# CYFIP related Rac1 interactor A (CYRIA) in Macaca fascicularis

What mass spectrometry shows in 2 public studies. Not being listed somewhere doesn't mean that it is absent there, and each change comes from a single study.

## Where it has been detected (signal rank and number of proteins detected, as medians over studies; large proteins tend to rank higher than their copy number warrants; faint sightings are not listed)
• cerebral cortex: rank 860 of 5300 (1 study)
• spinal cord: rank 1800 of 5200 (1 study)

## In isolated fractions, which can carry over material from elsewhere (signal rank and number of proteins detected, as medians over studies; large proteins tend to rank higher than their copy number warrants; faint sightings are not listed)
• cerebral cortex, synaptosomes: rank 1700 of 7900 (1 study)